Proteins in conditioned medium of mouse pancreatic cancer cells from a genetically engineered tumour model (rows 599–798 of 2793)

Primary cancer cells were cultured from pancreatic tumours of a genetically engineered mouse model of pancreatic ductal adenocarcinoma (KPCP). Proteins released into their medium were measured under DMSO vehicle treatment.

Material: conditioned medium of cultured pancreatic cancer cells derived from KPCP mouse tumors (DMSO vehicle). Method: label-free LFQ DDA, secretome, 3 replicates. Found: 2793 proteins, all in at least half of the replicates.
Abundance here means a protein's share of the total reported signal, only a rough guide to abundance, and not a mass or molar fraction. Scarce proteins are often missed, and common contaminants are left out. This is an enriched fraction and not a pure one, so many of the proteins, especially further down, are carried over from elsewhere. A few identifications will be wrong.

- Rnpep (Aminopeptidase B) [Q8VCT3] | 210 ppm, annotated in: secreted
- Hsph1 (Heat shock protein 105 kDa) [Q61699] | 210 ppm, annotated in: cytoplasm and nucleus
- Eif3m (Eukaryotic translation initiation factor 3 subunit M) [Q99JX4] | 210 ppm, annotated in: cytoplasm
- Cyrib (CYFIP-related Rac1 interactor B) [Q921M7] | 210 ppm, annotated in: membrane and mitochondrion
- Qars1 (Glutamine--tRNA ligase) [Q8BML9] | 210 ppm, annotated in: cytoplasm and cytosol
- Actr1b (Beta-centractin) [Q8R5C5] | 210 ppm, annotated in: cytoplasm and cytoskeleton
- P10404 (MLV-related proviral Env polyprotein) | 210 ppm, annotated in: virion membrane and cell membrane
- Ddx5 (Probable ATP-dependent RNA helicase DDX5) [Q61656] | 210 ppm, annotated in: nucleus and nucleolus
- Serpini1 (Neuroserpin) [O35684] | 210 ppm, annotated in: secreted and cytoplasmic vesicle
- Anp32a (Acidic leucine-rich nuclear phosphoprotein 32 family member A) [O35381] | 210 ppm, annotated in: nucleus and cytoplasm
- Ubr4 (E3 ubiquitin-protein ligase UBR4) [A2AN08] | 210 ppm, annotated in: cytoplasm and cytoskeleton
- Uchl1 (Ubiquitin carboxyl-terminal hydrolase isozyme L1) [Q9R0P9] | 210 ppm, annotated in: cytoplasm and endoplasmic reticulum
- Pdia4 (Protein disulfide-isomerase A4) [P08003] | 210 ppm, annotated in: endoplasmic reticulum and melanosome
- Vps29 (Vacuolar protein sorting-associated protein 29) [Q9QZ88] | 210 ppm, annotated in: cytoplasm and membrane
- Gspt1 (Eukaryotic peptide chain release factor GTP-binding subunit ERF3A) [Q8R050] | 200 ppm
- Abracl (Costars family protein ABRACL) [Q4KML4] | 200 ppm
- Hspa13 (Heat shock 70 kDa protein 13) [Q8BM72] | 200 ppm, annotated in: microsome and endoplasmic reticulum
- Ube2v2 (Ubiquitin-conjugating enzyme E2 variant 2) [Q9D2M8] | 200 ppm
- Dcps (m7GpppX diphosphatase) [Q9DAR7] | 200 ppm, annotated in: cytoplasm and nucleus
- Psmd7 (26S proteasome non-ATPase regulatory subunit 7) [P26516] | 200 ppm
- Hnrnpf (Heterogeneous nuclear ribonucleoprotein F) [Q9Z2X1] | 200 ppm, annotated in: nucleus and nucleoplasm
- Vegfa (Vascular endothelial growth factor A, long form) [Q00731] | 200 ppm, annotated in: cytoplasm and nucleus
- Hspa1b (Heat shock 70 kDa protein 1B) [P17879] | 200 ppm, annotated in: cytoplasm and cytoskeleton
- Srsf2 (Serine/arginine-rich splicing factor 2) [Q62093] | 200 ppm, annotated in: nucleus and nucleoplasm
- Chordc1 (Cysteine and histidine-rich domain-containing protein 1) [Q9D1P4] | 200 ppm
- Cald1 (Caldesmon 1) [E9QA15] | 200 ppm
- Spon2 (Spondin-2) [Q8BMS2] | 200 ppm, annotated in: secreted and extracellular space
- Ak2 (Adenylate kinase 2, mitochondrial) [Q9WTP6] | 200 ppm, annotated in: mitochondrion
- Cul1 (Cullin-1) [Q9WTX6] | 200 ppm
- Galnt1 (Polypeptide N-acetylgalactosaminyltransferase 1) [O08912] | 200 ppm, annotated in: Golgi and secreted
- Cdk1 (Cyclin-dependent kinase 1) [P11440] | 200 ppm, annotated in: nucleus and cytoplasm
- Sdc4 (Syndecan-4) [O35988] | 200 ppm, annotated in: membrane and secreted
- Tcof1 (Treacle protein) [O08784] | 200 ppm, annotated in: nucleus and nucleolus
- Psmc2 (26S proteasome regulatory subunit 7) [P46471] | 200 ppm, annotated in: cytoplasm
- Matn2 (Matrilin-2) [O08746] | 190 ppm, annotated in: secreted
- Nolc1 (Nucleolar and coiled-body phosphoprotein 1) [A0A286YDA2] | 190 ppm
- Rbbp4 (Histone-binding protein RBBP4) [Q60972] | 190 ppm, annotated in: nucleus and chromosome
- Nono (Non-POU domain-containing octamer-binding protein) [Q99K48] | 190 ppm, annotated in: nucleus and nucleolus
- Lars1 (Leucine--tRNA ligase, cytoplasmic) [Q8BMJ2] | 190 ppm, annotated in: cytoplasm
- Capza1 (F-actin-capping protein subunit alpha-1) [P47753] | 190 ppm, annotated in: cytoplasm and cytoskeleton
- Rap1gds1 (Rap1 GTPase-GDP dissociation stimulator 1) [E9Q912] | 190 ppm, annotated in: cytoplasm and cytosol
- Glo1 (Lactoylglutathione lyase) [Q9CPU0] | 190 ppm
- Eloc (Elongin-C) [P83940] | 190 ppm, annotated in: nucleus
- Gfus (GDP-L-fucose synthase) [P23591] | 190 ppm
- Impdh2 (Inosine-5'-monophosphate dehydrogenase 2) [P24547] | 190 ppm, annotated in: cytoplasm and nucleus
- Psmc3 (26S proteasome regulatory subunit 6A) [O88685] | 190 ppm, annotated in: cytoplasm and nucleus
- Pgls (6-phosphogluconolactonase) [Q9CQ60] | 190 ppm, annotated in: cytoplasm
- Eif1ax (Eukaryotic translation initiation factor 1A, X-chromosomal) [Q8BMJ3] | 190 ppm, annotated in: cytoplasm
- Pdgfrl (Platelet-derived growth factor receptor-like protein) [Q6PE55] | 190 ppm, annotated in: secreted
- Btd (Biotinidase) [Q8CIF4] | 190 ppm, annotated in: secreted and extracellular space
- Aebp1 (Adipocyte enhancer-binding protein 1) [Q640N1] | 190 ppm, annotated in: secreted and cytoplasm
- Rpl29 (Large ribosomal subunit protein eL29) [P47915] | 190 ppm, annotated in: cytoplasm
- Cope (Coatomer subunit epsilon) [O89079] | 190 ppm, annotated in: cytoplasm and Golgi
- Asns (Asparagine synthetase [glutamine-hydrolyzing]) [Q61024] | 190 ppm
- Ncam1 (Neural cell adhesion molecule 1) [P13595] | 190 ppm, annotated in: cell membrane
- Got1 (Aspartate aminotransferase, cytoplasmic) [P05201] | 190 ppm, annotated in: cytoplasm
- Eif3f (Eukaryotic translation initiation factor 3 subunit F) [Q9DCH4] | 180 ppm, annotated in: cytoplasm
- Ptgfrn (Prostaglandin F2 receptor negative regulator) [Q9WV91] | 180 ppm, annotated in: endoplasmic reticulum and Golgi
- Arf1 (ADP-ribosylation factor 1) [P84078] | 180 ppm, annotated in: Golgi and synapse
- Stmn1 (Stathmin) [P54227] | 180 ppm, annotated in: cytoplasm and cytoskeleton
- Pfkl (ATP-dependent 6-phosphofructokinase, liver type) [P12382] | 180 ppm, annotated in: cytoplasm
- Trim28 (Transcription intermediary factor 1-beta) [Q62318] | 180 ppm, annotated in: nucleus
- Tjp2 (Tight junction protein 2) [Q9Z0U1] | 180 ppm, annotated in: cell junction and adherens junction
- Sae1 (SUMO-activating enzyme subunit 1) [Q9R1T2] | 180 ppm, annotated in: nucleus
- Kpna4 (Importin subunit alpha-3) [O35343] | 180 ppm, annotated in: cytoplasm and nucleus
- Ccn1 (CCN family member 1) [P18406] | 180 ppm, annotated in: secreted
- Tnpo3 (Transportin-3) [Q6P2B1] | 180 ppm, annotated in: nucleus and cytoplasm
- Cs (Citrate synthase, mitochondrial) [Q9CZU6] | 180 ppm, annotated in: mitochondrion
- Cpq (Carboxypeptidase Q) [Q9WVJ3] | 180 ppm, annotated in: endoplasmic reticulum and Golgi
- Selenop (Selenoprotein P) [P70274] | 180 ppm, annotated in: secreted
- Lman2 (Vesicular integral-membrane protein VIP36) [Q9DBH5] | 180 ppm, annotated in: Golgi
- Polr2a (DNA-directed RNA polymerase II subunit RPB1) [P08775] | 180 ppm, annotated in: nucleus and cytoplasm
- Pygb (Glycogen phosphorylase, brain form) [Q8CI94] | 180 ppm
- Dop1b (Protein DOP1B) [Q3UHQ6] | 180 ppm, annotated in: early endosome membrane and Golgi
- Pls1 (Plastin-1) [Q3V0K9] | 180 ppm, annotated in: cytoplasm and cell projection
- Tbca (Tubulin-specific chaperone A) [P48428] | 180 ppm, annotated in: cytoplasm and cytoskeleton
- Col5a2 (Collagen alpha-2(V) chain) [Q3U962] | 180 ppm, annotated in: secreted and extracellular space
- Tfg (TFG protein) [Q9Z1A1] | 180 ppm
- Akr1c13 (Aldo-keto reductase family 1 member C13) [Q8VC28] | 180 ppm
- Skp1 (S-phase kinase-associated protein 1) [Q9WTX5] | 180 ppm
- Sgta (Small glutamine-rich tetratricopeptide repeat-containing protein alpha) [Q8BJU0] | 180 ppm, annotated in: cytoplasm and nucleus
- Naca (Nascent polypeptide-associated complex subunit alpha) [Q60817] | 180 ppm, annotated in: cytoplasm and nucleus
- Adam17 (Disintegrin and metalloproteinase domain-containing protein 17) [Q9Z0F8] | 180 ppm, annotated in: cell membrane and secreted
- Isyna1 (Inositol-3-phosphate synthase 1) [Q9JHU9] | 180 ppm, annotated in: cytoplasm
- Lfng (Beta-1,3-N-acetylglucosaminyltransferase lunatic fringe) [O09010] | 180 ppm, annotated in: Golgi
- Ttll12 (Tubulin--tyrosine ligase-like protein 12) [Q3UDE2] | 180 ppm, annotated in: cytoplasm and midbody
- Nmt1 (Glycylpeptide N-tetradecanoyltransferase 1) [O70310] | 180 ppm, annotated in: cytoplasm and cytosol
- Srsf7 (Serine/arginine-rich splicing factor 7) [Q8BL97] | 180 ppm, annotated in: nucleus and cytoplasm
- Ddx6 (Probable ATP-dependent RNA helicase DDX6) [P54823] | 170 ppm, annotated in: cytoplasm and p-body
- Anxa10 (Annexin A10) [Q9QZ10] | 170 ppm
- Pafah1b2 (Platelet-activating factor acetylhydrolase IB subunit alpha2) [Q61206] | 170 ppm, annotated in: cytoplasm
- Fbn1 (Fibrillin-1) [Q61554] | 170 ppm, annotated in: secreted and extracellular space
- Nes (Nestin) [Q6P5H2] | 170 ppm
- Aldh9a1 (4-trimethylaminobutyraldehyde dehydrogenase) [Q9JLJ2] | 170 ppm, annotated in: cytoplasm and cytosol
- Tbcd (Tubulin-specific chaperone D) [Q8BYA0] | 170 ppm, annotated in: cell junction and tight junction
- Bub3 (Mitotic checkpoint protein BUB3) [Q9WVA3] | 170 ppm, annotated in: nucleus and chromosome
- Prss22 (Brain-specific serine protease 4) [Q9ER10] | 170 ppm
- Psmd12 (26S proteasome non-ATPase regulatory subunit 12) [Q9D8W5] | 170 ppm
- Aimp1 (Aminoacyl tRNA synthase complex-interacting multifunctional protein 1) [P31230] | 170 ppm, annotated in: nucleus and cytoplasm
- Psmb7 (Proteasome subunit beta type-7) [P70195] | 170 ppm, annotated in: cytoplasm and nucleus
- Gss (Glutathione synthetase) [P51855] | 170 ppm
- B4gat1 (Beta-1,4-glucuronyltransferase 1) [Q8BWP8] | 170 ppm, annotated in: Golgi
- Shmt1 (Serine hydroxymethyltransferase, cytosolic) [P50431] | 160 ppm, annotated in: cytoplasm
- St6gal1 (Beta-galactoside alpha-2,6-sialyltransferase 1) [Q64685] | 160 ppm, annotated in: Golgi and secreted
- Dis3 (Exosome complex exonuclease RRP44) [Q9CSH3] | 160 ppm, annotated in: cytoplasm and nucleus
- Atxn10 (Ataxin-10) [P28658] | 160 ppm, annotated in: cytoplasm and perinuclear region
- Aldh1l1 (Cytosolic 10-formyltetrahydrofolate dehydrogenase) [Q8R0Y6] | 160 ppm, annotated in: cytoplasm and cytosol
- Rigi (Antiviral innate immune response receptor RIG-I) [Q6Q899] | 160 ppm, annotated in: cytoplasm and cell projection
- Gatm (Glycine amidinotransferase, mitochondrial) [Q9D964] | 160 ppm, annotated in: mitochondrion
- Gsta4 (Glutathione S-transferase A4) [P24472] | 160 ppm, annotated in: cytoplasm
- Prkar1a (cAMP-dependent protein kinase type I-alpha regulatory subunit) [Q9DBC7] | 160 ppm, annotated in: cell membrane
- Ube2k (Ubiquitin-conjugating enzyme E2 K) [P61087] | 160 ppm, annotated in: cytoplasm
- Mcm7 (DNA replication licensing factor MCM7) [Q61881] | 160 ppm, annotated in: nucleus and chromosome
- Scpep1 (Retinoid-inducible serine carboxypeptidase) [Q920A5] | 160 ppm, annotated in: secreted
- Khsrp (Far upstream element-binding protein 2) [Q3U0V1] | 160 ppm, annotated in: nucleus and cytoplasm
- Ifi30 (Gamma-interferon-inducible lysosomal thiol reductase) [Q9ESY9] | 160 ppm, annotated in: secreted and lysosome
- Lgals9 (Galectin-9) [O08573] | 160 ppm, annotated in: cytoplasm and nucleus
- Sil1 (Nucleotide exchange factor SIL1) [Q9EPK6] | 160 ppm, annotated in: endoplasmic reticulum
- Farsb (Phenylalanine--tRNA ligase beta subunit) [Q9WUA2] | 160 ppm, annotated in: cytoplasm
- Txndc17 (Thioredoxin domain-containing protein 17) [Q9CQM5] | 160 ppm, annotated in: cytoplasm
- Cul4b (Cullin-4B) [A2A432] | 160 ppm, annotated in: cytoplasm and nucleus
- Ilf3 (Interleukin enhancer-binding factor 3) [Q9Z1X4] | 160 ppm, annotated in: nucleus and nucleolus
- Gmfb (Glia maturation factor beta) [Q9CQI3] | 160 ppm
- Efnb2 (Ephrin-B2) [P52800] | 160 ppm, annotated in: cell membrane and cell junction
- Ctsc (Dipeptidyl peptidase 1) [P97821] | 150 ppm, annotated in: lysosome
- Il1rn (Interleukin-1 receptor antagonist protein) [P25085] | 150 ppm, annotated in: secreted and cytoplasm
- Rpl5 (Large ribosomal subunit protein uL18) [P47962] | 150 ppm, annotated in: cytoplasm and nucleus
- Mcm4 (DNA replication licensing factor MCM4) [P49717] | 150 ppm, annotated in: nucleus and chromosome
- Kif5b (Kinesin-1 heavy chain) [Q61768] | 150 ppm, annotated in: cytoplasm and cytoskeleton
- Plxnb2 (Plexin-B2) [B2RXS4] | 150 ppm, annotated in: cell membrane
- Rab11b/Rab11a (Ras-related protein Rab-11B) [P46638] | 150 ppm, annotated in: recycling endosome membrane and cytoplasmic vesicle
- Mcpt8 (Mast cell protease 8) [P43430] | 150 ppm, annotated in: secreted and cytoplasmic granule
- Ruvbl1 (RuvB-like 1) [P60122] | 150 ppm, annotated in: nucleus and nucleoplasm
- Cadm1 (Cell adhesion molecule 1) [Q8R5M8] | 150 ppm, annotated in: cell membrane and synaptic cell membrane
- Aco1 (Cytoplasmic aconitate hydratase) [P28271] | 150 ppm, annotated in: cytoplasm and cytosol
- Nudt21 (Cleavage and polyadenylation specificity factor subunit 5) [Q9CQF3] | 150 ppm, annotated in: nucleus and cytoplasm
- Flii (Protein flightless-1 homolog) [Q9JJ28] | 150 ppm, annotated in: nucleus and cytoplasm
- Mcm3 (DNA replication licensing factor MCM3) [P25206] | 150 ppm, annotated in: nucleus and chromosome
- 2200002D01Rik (RIKEN cDNA 2200002D01 gene) [Q9D809] | 150 ppm
- Eif3j1/Eif3j2 (Eukaryotic translation initiation factor 3 subunit J-A) [Q3UGC7] | 150 ppm, annotated in: cytoplasm
- Nherf1 (Na(+)/H(+) exchange regulatory cofactor NHE-RF1) [P70441] | 150 ppm, annotated in: cytoplasm and apical cell membrane
- Psmd6 (26S proteasome non-ATPase regulatory subunit 6) [Q99JI4] | 150 ppm
- Rbm8a (RNA-binding protein 8A) [Q9CWZ3] | 150 ppm, annotated in: nucleus and cytoplasm
- B3GNT2 (N-acetyllactosaminide beta-1,3-N-acetylglucosaminyltransferase 2) [Q9Z222] | 150 ppm, annotated in: Golgi
- Dctn2 (Dynactin subunit 2) [Q99KJ8] | 150 ppm, annotated in: cytoplasm and cytoskeleton
- Ifi211 (Interferon-activable protein 211) [P0DOV1] | 150 ppm, annotated in: nucleus
- Ruvbl2 (RuvB-like 2) [Q9WTM5] | 150 ppm, annotated in: nucleus and nucleoplasm
- Ipo4 (Importin-4) [Q8VI75] | 150 ppm, annotated in: cytoplasm and nucleus
- Ptk7 (Inactive tyrosine-protein kinase 7) [Q8BKG3] | 150 ppm, annotated in: membrane and cell junction
- Tes (Testin) [P47226] | 150 ppm, annotated in: cytoplasm and cell junction
- Fus (RNA-binding protein FUS) [P56959] | 150 ppm, annotated in: nucleus
- Ktn1 (Kinectin) [Q61595] | 150 ppm, annotated in: endoplasmic reticulum
- Gaa (Lysosomal alpha-glucosidase) [P70699] | 150 ppm, annotated in: lysosome
- RTRAF (RNA transcription, translation and transport factor protein) [Q9CQE8] | 150 ppm, annotated in: nucleus and cytoplasm
- Memo1 (Protein MEMO1) [Q91VH6] | 150 ppm
- Elavl1 (ELAV-like protein 1) [P70372] | 140 ppm, annotated in: cytoplasm and nucleus
- Septin9 (Septin-9) [Q80UG5] | 140 ppm, annotated in: cytoplasm and cytoskeleton
- Ap1g1 (AP-1 complex subunit gamma-1) [P22892] | 140 ppm, annotated in: Golgi and cytoplasmic vesicle
- Cops3 (COP9 signalosome complex subunit 3) [O88543] | 140 ppm, annotated in: cytoplasm and nucleus
- Pgm2 (Phosphopentomutase) [Q7TSV4] | 140 ppm, annotated in: cytoplasm and cytosol
- Pacsin2 (Protein kinase C and casein kinase substrate in neurons protein 2) [Q9WVE8] | 140 ppm, annotated in: cytoplasm and cytoskeleton
- Eif4h (Eukaryotic translation initiation factor 4H) [Q9WUK2] | 140 ppm, annotated in: cytoplasm and perinuclear region
- Vbp1 (Prefoldin subunit 3) [P61759] | 140 ppm, annotated in: cytoplasm and nucleus
- Ppp1r7 (Protein phosphatase 1 regulatory subunit 7) [Q3UM45] | 140 ppm, annotated in: nucleus
- Dbnl (Drebrin-like protein) [Q62418] | 140 ppm, annotated in: cytoplasm and cytoskeleton
- Nploc4 (Nuclear protein localization protein 4 homolog) [P60670] | 140 ppm, annotated in: cytoplasm and cytosol
- Plod2 (Procollagen-lysine,2-oxoglutarate 5-dioxygenase 2) [Q9R0B9] | 140 ppm, annotated in: rough endoplasmic reticulum membrane
- Pamr1 (Inactive serine protease PAMR1) [Q8BU25] | 140 ppm, annotated in: secreted
- Cfl2 (Cofilin-2) [P45591] | 140 ppm, annotated in: nucleus and cytoplasm
- Sema4b (Semaphorin-4B) [Q62179] | 140 ppm, annotated in: membrane
- Cth (Cystathionine gamma-lyase) [Q8VCN5] | 140 ppm, annotated in: cytoplasm
- Alcam (CD166 antigen) [Q61490] | 140 ppm, annotated in: cell membrane and cell projection
- Lsr (Lipolysis-stimulated lipoprotein receptor) [Q99KG5] | 140 ppm, annotated in: cell membrane and cell junction
- Arpc3 (Actin-related protein 2/3 complex subunit 3) [Q9JM76] | 140 ppm, annotated in: cytoplasm and cytoskeleton
- Adam9 (Disintegrin and metalloproteinase domain-containing protein 9) [Q61072] | 140 ppm, annotated in: cell membrane
- Eif5b (Eukaryotic translation initiation factor 5B) [Q05D44] | 140 ppm, annotated in: cytoplasm
- Cops6 (COP9 signalosome complex subunit 6) [O88545] | 140 ppm, annotated in: cytoplasm and nucleus
- Grb2 (Growth factor receptor-bound protein 2) [Q60631] | 140 ppm, annotated in: nucleus and cytoplasm
- Fkbp3 (Peptidyl-prolyl cis-trans isomerase FKBP3) [Q62446] | 140 ppm, annotated in: nucleus
- Fstl3 (Follistatin-related protein 3) [Q9EQC7] | 140 ppm, annotated in: secreted and nucleus
- Prmt5 (Protein arginine N-methyltransferase 5) [Q8CIG8] | 140 ppm, annotated in: cytoplasm and nucleus
- Inhba (Inhibin beta A chain) [Q04998] | 140 ppm, annotated in: secreted
- Uba2 (SUMO-activating enzyme subunit 2) [Q9Z1F9] | 140 ppm, annotated in: cytoplasm and nucleus
- Cyfip1 (Cytoplasmic FMR1-interacting protein 1) [Q7TMB8] | 140 ppm, annotated in: cytoplasm and perinuclear region
- Eif1 (Eukaryotic translation initiation factor 1) [P48024] | 140 ppm, annotated in: cytoplasm
- Atp6v1b2 (V-type proton ATPase subunit B, brain isoform) [P62814] | 140 ppm, annotated in: apical cell membrane and melanosome
- Rtn4 (Reticulon-4) [Q99P72] | 140 ppm, annotated in: endoplasmic reticulum and cell membrane
- Adamts1 (A disintegrin and metalloproteinase with thrombospondin motifs 1) [P97857] | 140 ppm, annotated in: secreted and extracellular space
- Grpel1 (GrpE protein homolog 1, mitochondrial) [Q99LP6] | 140 ppm, annotated in: mitochondrion
- Prkcsh (Glucosidase 2 subunit beta) [O08795] | 140 ppm, annotated in: endoplasmic reticulum
- Fh (Fumarate hydratase, mitochondrial) [P97807] | 140 ppm, annotated in: mitochondrion and cytoplasm
- Ptpn11 (Tyrosine-protein phosphatase non-receptor type 11) [P35235] | 140 ppm, annotated in: cytoplasm
- Serpinh1 (Serpin H1) [P19324] | 140 ppm, annotated in: endoplasmic reticulum
- Bgn (Biglycan) [P28653] | 140 ppm, annotated in: secreted and extracellular space
- Erh (Enhancer of rudimentary homolog) [P84089] | 140 ppm, annotated in: nucleus
- Lgals2 (Galectin-2) [Q9CQW5] | 140 ppm
- Hmgcs1 (Hydroxymethylglutaryl-CoA synthase, cytoplasmic) [Q8JZK9] | 140 ppm, annotated in: cytoplasm
- Nckap1 (Nck-associated protein 1) [P28660] | 140 ppm, annotated in: cell membrane and cell projection
- Sec31b (Protein transport protein Sec31B) [Q3TZ89] | 140 ppm, annotated in: cytoplasm and cytoplasmic vesicle
- Galnt10 (Polypeptide N-acetylgalactosaminyltransferase 10) [Q6P9S7] | 140 ppm, annotated in: Golgi